**Lipidome of MyD88-deficient mouse bone marrow-derived macrophages after 48 h TLR4 stimulation**

Bone marrow-derived macrophages from C57BL/6J mice lacking MyD88 were either left untreated or stimulated with a Toll-like receptor 4 ligand for 48 hours, and their lipids were profiled by shotgun lipidomics. MyD88 is the adaptor used by most Toll-like receptors. TLR4 can also signal through the adaptor TRIF, so part of its response survives without MyD88.

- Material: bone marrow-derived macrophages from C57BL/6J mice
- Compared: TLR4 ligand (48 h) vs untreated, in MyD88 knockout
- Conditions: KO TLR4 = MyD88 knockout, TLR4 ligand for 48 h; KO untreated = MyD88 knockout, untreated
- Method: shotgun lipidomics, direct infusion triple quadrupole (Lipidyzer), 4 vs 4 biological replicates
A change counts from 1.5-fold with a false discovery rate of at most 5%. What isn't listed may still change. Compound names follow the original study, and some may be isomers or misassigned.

Of 544 compounds compared, 385 were higher and 2 lower in “KO TLR4” than in “KO untreated”.

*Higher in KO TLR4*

| Compound | Fold | q |
| --- | --- | --- |
| TG 14:0_33:0 | 28x | 4e-11 |
| TG 16:0_31:0 | 28x | 8e-13 |
| TG 18:0_31:0 | 21x | 4e-13 |
| TG 14:0_32:0 | 21x | 4e-13 |
| TG 16:0_30:0 | 20x | 4e-13 |
| TG 15:0_32:0 | 19x | 3e-11 |
| TG 14:0_33:1 | 18x | 8e-11 |
| TG 16:0_33:0 | 16x | 4e-13 |
| TG 15:0_34:0 | 15x | 9e-13 |
| TG 16:0_31:1 | 14x | 1e-10 |
| TG 14:0_34:0 | 14x | 2e-12 |
| TG 18:0_33:0 | 13x | 4e-13 |
| TG 18:1_31:0 | 13x | 2e-12 |
| TG 18:0_30:0 | 13x | 4e-13 |
| TG 14:0_35:1 | 12x | 5e-11 |
| TG 16:0_32:0 | 12x | 4e-13 |
| TG 16:0_33:1 | 12x | 2e-12 |
| TG 20:0_32:0 | 11x | 2e-12 |
| TG 17:0_32:0 | 11x | 2e-12 |
| TG 14:0_32:1 | 10x | 1e-10 |
| TG 16:0_35:0 | 10x | 9e-13 |
| TG 16:0_36:7 | 9.8x | 6e-12 |
| CE 14:0 | 9.8x | 7e-11 |
| TG 14:0_36:0 | 9.5x | 9e-11 |
| TG 15:0_34:1 | 9.4x | 2e-11 |
| TG 18:0_33:1 | 9.3x | 2e-11 |
| TG 14:0_34:1 | 9.2x | 2e-12 |
| TG 18:1_30:0 | 9.1x | 4e-11 |
| TG 20:1_30:0 | 9.1x | 2e-11 |
| TG 16:0_30:1 | 9x | 3e-09 |
| TG 18:1_33:0 | 8.7x | 5e-12 |
| TG 16:0_38:0 | 8.7x | 4e-12 |
| TG 15:0_36:1 | 8.1x | 6e-12 |
| TG 18:0_32:0 | 8x | 1e-12 |
| TG 16:1_31:0 | 8x | 6e-09 |
| TG 16:0_34:0 | 7.9x | 5e-13 |
| TG 16:0_37:0 | 7.9x | 7e-11 |
| TG 22:4_36:2 | 7.7x | 3e-11 |
| TG 22:6_33:1 | 7.7x | 1e-10 |
| TG 22:6_32:0 | 7.6x | 1e-10 |
| TG 17:0_34:0 | 7.4x | 2e-11 |
| TG 20:5_36:2 | 7.4x | 9e-11 |
| TG 16:0_32:1 | 7.2x | 1e-11 |
| TG 16:0_40:1 | 7.1x | 2e-10 |
| DG 14:0_16:0 | 7x | 2e-11 |
| TG 14:0_36:1 | 7x | 6e-11 |
| TG 18:0_30:1 | 7x | 6e-08 |
| TG 16:0_35:1 | 6.7x | 6e-12 |
| TG 22:5_32:0 | 6.5x | 1e-11 |
| TG 16:1_30:0 | 6.3x | 4e-08 |
| TG 16:0_36:0 | 6.2x | 4e-12 |
| TG 20:1_32:0 | 6.1x | 2e-11 |
| TG 18:1_35:0 | 5.9x | 8e-11 |
| DG 16:0_16:0 | 5.8x | 2e-12 |
| TG 16:0_37:1 | 5.8x | 7e-11 |
| TG 16:0_33:2 | 5.8x | 6e-10 |
| TG 16:1_33:0 | 5.8x | 1e-10 |
| CE 15:0 | 5.8x | 3e-10 |
| TG 18:0_35:1 | 5.8x | 4e-11 |
| PC 14:0/14:0 | 5.7x | 2e-11 |
| TG 16:0_38:6 | 5.6x | 1e-08 |
| TG 16:0_34:1 | 5.5x | 2e-11 |
| TG 16:0_36:4 | 5.5x | 1e-10 |
| TG 17:0_30:0 | 5.4x | 7e-10 |
| TG 18:1_32:0 | 5.4x | 2e-11 |
| TG 18:1_31:1 | 5.3x | 2e-09 |
| TG 18:0_34:0 | 5.2x | 2e-12 |
| TG 14:0_38:2 | 5.2x | 7e-08 |
| TG 16:0_38:1 | 5.1x | 3e-11 |
| TG 16:0_38:5 | 5x | 3e-10 |
| TG 16:1_32:0 | 5x | 4e-10 |
| TG 17:0_34:1 | 4.9x | 2e-11 |
| TG 20:0_32:1 | 4.8x | 4e-08 |
| TG 18:0_32:1 | 4.8x | 7e-11 |
| TG 20:0_34:1 | 4.8x | 7e-11 |
| Cer 18:1;O2/26:0 | 4.7x | 2e-08 |
| TG 17:0_36:1 | 4.7x | 8e-11 |
| TG 18:1_33:1 | 4.7x | 8e-11 |
| TG 18:0_36:0 | 4.7x | 2e-11 |
| TG 17:0_32:1 | 4.6x | 3e-09 |
| TG 20:3_32:0 | 4.5x | 1e-09 |
| PC 16:0/14:1 | 4.4x | 5e-10 |
| TG 15:0_36:2 | 4.4x | 7e-10 |
| TG 22:6_34:0 | 4.3x | 2e-09 |
| TG 16:0_36:1 | 4.3x | 2e-11 |
| TG 18:2_32:0 | 4.2x | 2e-09 |
| PC 14:0/20:1 | 4.2x | 3e-09 |
| TG 16:0_40:5 | 4.1x | 9e-09 |
| TG 16:0_37:3 | 4.1x | 2e-08 |
| CE 17:0 | 4.1x | 1e-08 |
| TG 18:1_38:7 | 4.1x | 6e-08 |
| TG 14:0_36:2 | 4x | 2e-09 |
| PE 17:0/22:6 | 4x | 8e-09 |
| DG 16:0_18:0 | 4x | 1e-09 |
| TG 16:0_40:4 | 3.9x | 2e-09 |
| TG 14:0_34:2 | 3.9x | 8e-09 |
| TG 22:5_34:0 | 3.9x | 3e-08 |
| TG 16:0_32:2 | 3.9x | 7e-08 |
| TG 20:2_32:0 | 3.8x | 1e-09 |
| TG 16:0_40:2 | 3.8x | 3e-08 |
| TG 18:1_38:0 | 3.8x | 1e-09 |
| TG 16:0_38:4 | 3.8x | 1e-09 |
| TG 20:1_34:0 | 3.7x | 9e-11 |
| CE 16:0 | 3.7x | 7e-09 |
| TG 18:1_30:1 | 3.7x | 8e-08 |
| TG 22:4_34:0 | 3.7x | 9e-09 |
| TG 20:1_32:1 | 3.7x | 1e-09 |
| TG 18:0_34:1 | 3.7x | 1e-10 |
| PE 16:0/14:0 | 3.6x | 4e-08 |
| DG 20:0_20:0 | 3.6x | 6e-08 |
| PE O-16:0/16:0 | 3.6x | 5e-10 |
| TG 16:0_35:2 | 3.5x | 5e-10 |
| TG 16:0_37:2 | 3.5x | 1e-09 |
| CE 18:1 | 3.5x | 7e-09 |
| TG 15:0_34:2 | 3.4x | 5e-08 |
| TG 18:1_34:0 | 3.4x | 2e-10 |
| TG 16:1_33:1 | 3.4x | 8e-09 |
| CE 18:0 | 3.4x | 1e-08 |
| TG 20:4_34:0 | 3.4x | 2e-09 |
| TG 16:0_40:3 | 3.3x | 3e-08 |
| TG 16:1_36:7 | 3.3x | 2e-07 |
| PE 17:0/22:5 | 3.3x | 3e-09 |
| PE 14:0/20:4 | 3.3x | 2e-07 |
| TG 18:1_37:1 | 3.3x | 2e-09 |
| PE 16:0/22:6 | 3.3x | 4e-10 |
| Cer 18:1;O2/22:0 | 3.3x | 2e-11 |
| TG 16:0_36:3 | 3.3x | 8e-10 |
| TG 16:1_34:0 | 3.3x | 1e-09 |
| TG 18:0_38:6 | 3.3x | 1e-08 |
| PC 14:0/18:1 | 3.2x | 3e-11 |
| PC 16:0/22:6 | 3.2x | 5e-10 |
| TG 18:1_40:1 | 3.2x | 2e-08 |
| TG 16:0_40:6 | 3.2x | 5e-09 |
| TG 18:1_35:1 | 3.2x | 1e-09 |
| TG 16:0_38:2 | 3.2x | 1e-09 |
| PE 16:0/18:2 | 3.2x | 1e-10 |
| PE 16:0/22:4 | 3.2x | 8e-10 |
| LPE 16:0 | 3.1x | 1e-09 |
| PC 16:0/12:0 | 3.1x | 2e-08 |
| TG 16:0_34:2 | 3.1x | 9e-10 |
| TG 18:0_36:4 | 3.1x | 3e-08 |
| Cer 18:1;O2/24:0 | 3.1x | 1e-11 |
| PE 16:0/20:4 | 3.1x | 5e-10 |
| Cer 18:1;O2/26:1 | 3x | 8e-09 |
| TG 18:1_32:1 | 3x | 3e-09 |
| TG 18:0_36:1 | 3x | 2e-10 |
| TG 18:2_34:0 | 3x | 5e-08 |
| CE 20:0 | 3x | 1e-06 |
| TG 18:1_36:0 | 3x | 6e-10 |
| TG 18:0_38:5 | 3x | 1e-08 |
| CE 20:1 | 2.9x | 3e-07 |
| TG 20:4_34:1 | 2.9x | 2e-08 |
| Cer 18:0;O2/24:0 | 2.9x | 6e-09 |
| PC 14:0/22:5 | 2.9x | 1e-06 |
| TG 18:1_37:4 | 2.9x | 4e-08 |
| TG 22:6_34:1 | 2.8x | 2e-08 |
| PE O-16:0/18:0 | 2.8x | 9e-08 |
| LPE 17:0 | 2.8x | 3e-09 |
| LPC 14:0 | 2.8x | 9e-08 |
| PC 16:0/22:5 | 2.8x | 4e-09 |
| Cer 18:0;O2/22:0 | 2.8x | 2e-08 |
| TG 18:0_32:2 | 2.8x | 2e-06 |
| PE 16:0/18:3 | 2.8x | 0.0002 |
| TG 17:0_36:2 | 2.8x | 3e-08 |
| PC 14:0/20:2 | 2.8x | 1e-05 |
| PE 16:0/22:5 | 2.7x | 1e-05 |
| Hex2Cer 16:0 | 2.7x | 3e-07 |
| PC 14:0/18:2 | 2.7x | 1e-09 |
| TG 16:0_36:2 | 2.7x | 3e-09 |
| PC 16:0/20:1 | 2.7x | 6e-11 |
| Cer 18:1;O2/20:0 | 2.7x | 6e-09 |
| PE 17:0/18:2 | 2.7x | 2e-05 |
| TG 15:0_40:7 | 2.7x | 3e-07 |
| PE 14:0/18:1 | 2.7x | 1e-08 |
| TG 20:1_34:1 | 2.7x | 4e-09 |
| PC 18:0/22:6 | 2.7x | 1e-08 |
| PC 20:0/18:1 | 2.7x | 1e-09 |
| TG 16:0_38:3 | 2.6x | 1e-08 |
| HexCer 18:1;O2/16:0 | 2.6x | 5e-10 |
| TG 18:1_38:6 | 2.6x | 1e-05 |
| PC 17:0/18:1 | 2.6x | 6e-10 |
| PE 18:0/22:6 | 2.6x | 2e-09 |
| PE 18:0/14:1 | 2.6x | 3e-06 |
| TG 16:1_32:1 | 2.6x | 2e-07 |
| TG 16:1_36:0 | 2.6x | 2e-08 |
| PC 14:0/20:3 | 2.6x | 3e-09 |
| PE 18:0/22:4 | 2.6x | 5e-10 |
| HexCer with a 22:0 acyl chain | 2.6x | 2e-10 |
| TG 20:3_34:0 | 2.6x | 2e-08 |
| TG 16:1_35:1 | 2.6x | 2e-07 |
| Cer 18:0;O2/16:0 | 2.6x | 3e-08 |
| DG 14:0_18:1 | 2.5x | 5e-09 |
| PE 18:0/18:2 | 2.5x | 2e-10 |
| HexCer with a 26:0 acyl chain | 2.5x | 5e-07 |
| DG 16:0_22:5 | 2.5x | 6e-08 |
| PC 16:0/18:2 | 2.5x | 9e-11 |
| PC 16:0/18:1 | 2.5x | 3e-11 |
| PC 16:0/22:4 | 2.5x | 1e-09 |
| LPC 15:0 | 2.5x | 5e-07 |
| HexCer with a 24:0 acyl chain | 2.5x | 1e-10 |
| CE 16:1 | 2.5x | 3e-08 |
| TG 18:1_36:4 | 2.5x | 8e-08 |
| PE 17:0/20:4 | 2.5x | 2e-07 |
| Cer 18:1;O2/14:0 | 2.5x | 2e-07 |
| TG 22:4_34:1 | 2.5x | 4e-06 |
| Cer 18:1;O2/24:1 | 2.5x | 2e-10 |
| PC 17:0/18:2 | 2.5x | 1e-07 |
| TG 22:5_34:1 | 2.4x | 3e-08 |
| Cer 18:1;O2/16:0 | 2.4x | 2e-10 |
| PE O-18:0/18:2 | 2.4x | 6e-08 |
| DG 16:0_20:4 | 2.4x | 2e-07 |
| TG 20:2_34:0 | 2.4x | 2e-07 |
| PC 18:0/16:1 | 2.4x | 2e-09 |
| Hex2Cer 24:1 | 2.4x | 1e-08 |
| FA 14:0 | 2.4x | 2e-10 |
| LPE 18:0 | 2.4x | 6e-10 |
| TG 22:6_36:1 | 2.4x | 2e-07 |
| PE 16:0/20:3 | 2.4x | 4e-06 |
| PC 18:0/18:1 | 2.4x | 4e-11 |
| PC 18:0/20:1 | 2.4x | 8e-08 |
| Hex2Cer 24:0 | 2.4x | 1e-08 |
| PC 18:0/18:0 | 2.4x | 2e-09 |
| DG 16:0_22:6 | 2.4x | 3e-06 |
| PC 14:0/20:4 | 2.4x | 1e-09 |
| TG 18:1_34:1 | 2.4x | 2e-08 |
| PC 16:0/18:3 | 2.3x | 6e-08 |
| Cer 18:1;O2/18:0 | 2.3x | 2e-09 |
| PE 16:0/16:1 | 2.3x | 6e-09 |
| PE 14:0/16:1 | 2.3x | 3e-07 |
| TG 20:2_32:1 | 2.3x | 0.0001 |
| PE 18:0/17:0 | 2.3x | 2e-07 |
| DG 15:0_18:1 | 2.3x | 2e-05 |
| DG 16:0_18:1 | 2.3x | 3e-09 |
| HexCer with a 24:1 acyl chain | 2.3x | 1e-09 |
| TG 18:2_32:1 | 2.3x | 9e-06 |
| TG 22:5_36:1 | 2.3x | 3e-06 |
| PC 18:1/14:1 | 2.3x | 5e-07 |
| TG 20:0_36:2 | 2.3x | 5e-07 |
| TG 18:0_34:2 | 2.3x | 4e-08 |
| TG 20:1_36:1 | 2.3x | 1e-07 |
| DG 18:0_18:1 | 2.3x | 4e-08 |
| LPC 17:0 | 2.3x | 1e-06 |
| PE 16:0/17:0 | 2.2x | 4e-07 |
| TG 18:1_37:3 | 2.2x | 1e-07 |
| PE 17:0/16:1 | 2.2x | 4e-05 |
| PE 18:0/14:0 | 2.2x | 8e-08 |
| PC 18:0/12:0 | 2.2x | 2e-07 |
| PE 17:0/22:4 | 2.2x | 2e-06 |
| PE 18:0/18:3 | 2.2x | 3e-07 |
| TG 18:0_36:3 | 2.2x | 2e-07 |
| DG 14:0_16:1 | 2.2x | 5e-06 |
| PC 18:0/14:0 | 2.2x | 6e-09 |
| TG 16:1_34:1 | 2.2x | 3e-07 |
| CE 18:3 | 2.2x | 1e-05 |
| LPC 16:0 | 2.2x | 6e-09 |
| TG 20:4_38:4 | 2.2x | 2e-06 |
| TG 12:0_24:0 | 2.2x | 2e-05 |
| TG 18:0_40:6 | 2.2x | 7e-07 |
| CE 22:1 | 2.2x | 0.0002 |
| TG 18:1_40:4 | 2.2x | 3e-06 |
| PE 18:0/15:0 | 2.2x | 1e-06 |
| PE 18:0/22:5 | 2.1x | 6e-05 |
| PC 12:0/18:1 | 2.1x | 2e-06 |
| Cer 18:0;O2/24:1 | 2.1x | 4e-08 |
| TG 18:0_38:2 | 2.1x | 2e-07 |
| PC 18:0/22:5 | 2.1x | 3e-08 |
| PC 16:0/20:5 | 2.1x | 3e-06 |
| PC 18:0/20:5 | 2.1x | 0.0001 |
| PE O-18:0/22:6 | 2.1x | 3e-07 |
| PE 17:0/20:3 | 2.1x | 2e-06 |
| TG 18:2_36:0 | 2.1x | 1e-05 |
| PC 17:0/20:4 | 2.1x | 4e-05 |
| PC 18:0/18:2 | 2.1x | 9e-10 |
| PC 15:0/18:1 | 2.1x | 1e-08 |
| PE O-18:0/18:0 | 2.1x | 9e-07 |
| TG 18:0_38:4 | 2.1x | 6e-07 |
| FA 16:0 | 2.1x | 4e-10 |
| PC 20:0/16:1 | 2.1x | 2e-06 |
| HexCer with a 26:1 acyl chain | 2.1x | 1e-06 |
| FA 22:1 | 2x | 2e-08 |
| TG 18:2_34:1 | 2x | 5e-07 |
| TG 18:1_36:1 | 2x | 2e-07 |
| Hex2Cer 22:0 | 2x | 6e-06 |
| PC 16:0/20:4 | 2x | 5e-10 |
| PE 18:0/16:1 | 2x | 6e-09 |
| PC 14:0/16:1 | 2x | 1e-07 |
| Cer 18:1;O2/22:1 | 2x | 5e-08 |
| HexCer 18:1;O2/20:0 | 2x | 6e-08 |
| DG 18:0_22:6 | 2x | 1e-05 |
| TG 18:1_32:2 | 2x | 5e-06 |
| PC 17:0/16:1 | 2x | 2e-07 |
| PC 16:0/20:3 | 2x | 3e-09 |
| PC 18:0/22:4 | 2x | 1e-06 |
| PC 16:0/18:0 | 2x | 4e-09 |
| TG 20:4_38:2 | 2x | 0.0008 |
| CE 18:2 | 2x | 8e-06 |
| TG 18:0_36:2 | 1.9x | 2e-07 |
| PE 18:0/20:4 | 1.9x | 2e-08 |
| PE O-16:0/20:1 | 1.9x | 7e-08 |
| TG 20:4_36:4 | 1.9x | 1e-05 |
| FA 20:0 | 1.9x | 2e-08 |
| PE 16:0/18:1 | 1.9x | 9e-09 |
| HexCer 18:1;O2/18:0 | 1.9x | 3e-08 |
| PE 16:0/16:0 | 1.9x | 5e-07 |
| PC 16:0/20:2 | 1.9x | 1e-08 |
| PE P-14:0/18:1 | 1.9x | 1e-06 |
| LPC 18:0 | 1.9x | 4e-08 |
| DG 18:1_22:4 | 1.9x | 0.0003 |
| FA 17:0 | 1.9x | 1e-08 |
| PE 17:0/18:1 | 1.9x | 1e-07 |
| PE 16:0/20:1 | 1.9x | 7e-08 |
| DG 16:0_16:1 | 1.9x | 8e-08 |
| TG 16:1_35:2 | 1.9x | 0.0004 |
| TG 18:1_40:7 | 1.9x | 0.005 |
| CE 20:5 | 1.9x | 0.0002 |
| TG 18:1_40:2 | 1.8x | 1e-05 |
| TG 18:1_38:5 | 1.8x | 2e-06 |
| PE O-16:0/22:6 | 1.8x | 3e-07 |
| FA 20:4 | 1.8x | 5e-09 |
| PE O-18:0/18:1 | 1.8x | 1e-07 |
| TG 18:1_37:2 | 1.8x | 2e-05 |
| PE O-16:0/18:1 | 1.8x | 6e-08 |
| FA 24:0 | 1.8x | 8e-08 |
| FA 15:0 | 1.8x | 2e-08 |
| PE 18:1/14:1 | 1.8x | 2e-06 |
| PC 18:1/20:1 | 1.8x | 2e-07 |
| LPE 18:2 | 1.8x | 6e-06 |
| PE 18:0/16:0 | 1.8x | 9e-08 |
| FA 18:0 | 1.8x | 2e-09 |
| LPE 15:0 | 1.8x | 0.0002 |
| TG 16:1_36:1 | 1.8x | 2e-06 |
| PC 16:0/16:1 | 1.8x | 1e-07 |
| TG 18:1_34:3 | 1.8x | 3e-05 |
| TG 18:2_35:2 | 1.8x | 1e-06 |
| TG 20:2_34:1 | 1.8x | 3e-06 |
| FA 18:4 | 1.8x | 2e-05 |
| DG 16:1_18:0 | 1.8x | 1e-06 |
| FA 24:1 | 1.8x | 7e-08 |
| PE 18:0/18:0 | 1.8x | 4e-08 |
| HexCer with a 22:1 acyl chain | 1.8x | 6e-07 |
| TG 20:4_36:0 | 1.7x | 4e-05 |
| PE O-16:0/18:2 | 1.7x | 2e-06 |
| TG 18:1_40:5 | 1.7x | 2e-05 |
| PC 16:0/14:0 | 1.7x | 1e-06 |
| DG 16:0_18:2 | 1.7x | 9e-06 |
| TG 18:0_38:3 | 1.7x | 1e-05 |
| PE 18:0/18:1 | 1.7x | 2e-08 |
| PE O-18:0/16:1 | 1.7x | 7e-07 |
| LPE 22:4 | 1.7x | 0.0004 |
| TG 14:1_36:1 | 1.7x | 0.0003 |
| TG 20:3_34:1 | 1.7x | 0.0001 |
| FA 20:1 | 1.7x | 8e-08 |
| LPE 20:1 | 1.7x | 8e-06 |
| FA 12:0 | 1.7x | 2e-07 |
| PE 16:0/22:2 | 1.7x | 7e-05 |
| TG 20:4_36:2 | 1.7x | 0.0002 |
| PE P-16:0/22:6 | 1.7x | 2e-06 |
| PE P-18:0/18:0 | 1.7x | 2e-06 |
| PE 16:0/20:2 | 1.6x | 9e-07 |
| TG 18:1_40:6 | 1.6x | 0.0004 |
| PE 18:0/22:2 | 1.6x | 7e-06 |
| PC 15:0/16:1 | 1.6x | 8e-05 |
| DG 16:0_20:3 | 1.6x | 3e-06 |
| TG 20:4_36:1 | 1.6x | 7e-05 |
| PC 18:0/20:2 | 1.6x | 7e-06 |
| CE 20:2 | 1.6x | 0.003 |
| TG 20:1_34:2 | 1.6x | 2e-05 |
| FA 22:0 | 1.6x | 4e-07 |
| PE P-16:0/20:1 | 1.6x | 5e-07 |
| PE 15:0/18:1 | 1.6x | 4e-06 |
| PE P-16:0/22:4 | 1.6x | 7e-07 |
| PE O-18:0/20:4 | 1.5x | 1e-06 |
| CE 20:4 | 1.5x | 0.0001 |
| TG 18:1_38:4 | 1.5x | 0.0003 |
| CE 22:6 | 1.5x | 2e-05 |
| PE P-16:0/18:0 | 1.5x | 8e-06 |
| LPE 22:5 | 1.5x | 0.002 |
| PE 18:1/18:3 | 1.5x | 0.0007 |
| CE 24:0 | 1.5x | 0.003 |
| PC 18:1/22:5 | 1.5x | 3e-05 |
| PC 18:0/20:4 | 1.5x | 5e-07 |
| TG 18:2_36:1 | 1.5x | 0.0001 |
| PE P-18:0/22:6 | 1.5x | 1e-05 |
| TG 18:1_36:3 | 1.5x | 2e-05 |
| FA 20:5 | 1.5x | 2e-06 |

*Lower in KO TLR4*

| Name | Fold | q |
| --- | --- | --- |
| PE P-18:1/16:0 | 2.2x | 3e-09 |
| DG 18:1_20:3 | 1.8x | 2e-06 |

Triglycerides dominate the increases, many rising more than ten-fold, and most are species built largely from saturated fatty acids. This fits the lipid-droplet accumulation typical of activated macrophages. Because MyD88 is missing, these changes reflect the TLR4 signalling that does not depend on it.